# Sorbitol 6-phosphate

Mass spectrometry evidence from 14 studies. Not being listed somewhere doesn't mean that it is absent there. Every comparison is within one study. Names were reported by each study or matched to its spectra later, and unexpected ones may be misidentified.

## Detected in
• leaf (Brassica nigra): 1 study
• mother bulb (Corydalis yanhusuo): 1 study
• son bulb (Corydalis yanhusuo): 1 study
• fruit (Eriobotrya japonica): 1 study
• feces (Homo sapiens): 1 study
• IMR-90 cells (Homo sapiens): 1 study
• liver (Mus musculus): 1 study
• cecal contents (Mus musculus): 1 study
• 3T3-L1 cells (Mus musculus): 1 study
• CD8+ T cells (Mus musculus): 1 study
• fruit (Prunus armeniaca): 1 study
• cultured cells (Streptococcus gordonii): 1 study
• cultured cells (Streptococcus mutans): 1 study
• cultured cells (microbial community): 1 study

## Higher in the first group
• cells of Staphylococcus aureus hVISA strain MM66 | VISA mutant 2 vs parent strain MM66 | quantified only in VISA2 (n=3)
• cells of Staphylococcus aureus hVISA strain MM66 | VISA mutant 3 vs parent strain MM66 | quantified only in VISA3 (n=3)
• cultured human tumor cells | ginsenosides (0.25 mg/mL, 12 h) vs untreated | 2× (n=6)

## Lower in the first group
• fruit of apricot cultivar Chuanzhihong stored at 25 °C | 8 days vs 0 days of storage, water control | 2.4× (n=3)
• liver of adult female BALB/c mice | 4T1 breast cancer (14 days) vs sham, in wild type | 1.9× (n=5)
• mother bulbs of field-grown Corydalis yanhusuo | maturity period vs expansion period | 1.9× (n=3)

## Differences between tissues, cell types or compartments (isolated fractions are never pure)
• Corydalis yanhusuo | son bulb vs mother bulb, expansion period | 1.8× lower (n=3)